Saccharomyces cerevisiae AP-2 complex subunit mu (APM4)

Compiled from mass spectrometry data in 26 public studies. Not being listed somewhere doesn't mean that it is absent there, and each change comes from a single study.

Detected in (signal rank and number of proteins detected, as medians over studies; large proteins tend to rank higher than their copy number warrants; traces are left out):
- cultured cells  no. 2300 of 3900 (19 studies, middle half 2000 to 2400)

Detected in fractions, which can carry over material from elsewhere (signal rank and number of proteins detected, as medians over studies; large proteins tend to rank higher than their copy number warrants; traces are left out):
- cultured cells, chromatin  no. 760 of 4600 (1 study)

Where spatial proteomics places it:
- plasma membrane  yeast cells

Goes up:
- nitrogen limitation (C/N 50) vs carbon limitation — Saccharomyces cerevisiae chemostat cultures at dilution rate 0.2 per hour — 1.5× (n=2)

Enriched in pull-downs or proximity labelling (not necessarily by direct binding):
- Mcm4-GFP pull-down vs untagged control, both with MMS — GFP-trap pull-downs from Saccharomyces cerevisiae W303 cells — quantified only in Mcm4-GFP, MMS (n=3)
- Phb2-FLAG pull-down vs untagged wild-type control, LDS elution — anti-FLAG pull-downs from lysed mitochondria of Saccharomyces cerevisiae — quantified only in Phb2-FLAG (n=3)

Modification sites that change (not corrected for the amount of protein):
- S157 phosphorylation (Q99186): nitrogen starvation vs exponential growth, wild type — Saccharomyces cerevisiae wild-type cells grown in synthetic dextrose complete medium — 1.8× higher (n=6)
- S161 phosphorylation (Q99186): rapamycin for 1 h vs untreated, in npr1 deletion cells — Saccharomyces cerevisiae cells grown in synthetic dextrose complete medium — 1.7× lower (n=3)
- S180 phosphorylation (Q99186): heat shock vs exponential growth, both untreated — Saccharomyces cerevisiae cells grown in SD medium — 2.4× lower (n=3)
- S180 phosphorylation (Q99186): starvation vs exponential growth — Saccharomyces cerevisiae BY4741 cells — 4.3× lower (n=2)
- S181 phosphorylation (Q99186): 8 days of starvation vs exponential growth, both untreated — Saccharomyces cerevisiae cells grown in SD medium — 4.7× lower (n=3)
- S181 phosphorylation (Q99186): heat shock vs exponential growth, both untreated — Saccharomyces cerevisiae cells grown in SD medium — 2.1× lower (n=3)
- S181 phosphorylation (Q99186): nitrogen starvation vs exponential growth, wild type — Saccharomyces cerevisiae wild-type cells grown in synthetic dextrose complete medium — 1.7× lower (n=6)
- S181 phosphorylation (Q99186): starvation vs exponential growth — Saccharomyces cerevisiae BY4741 cells — 4× lower (n=2)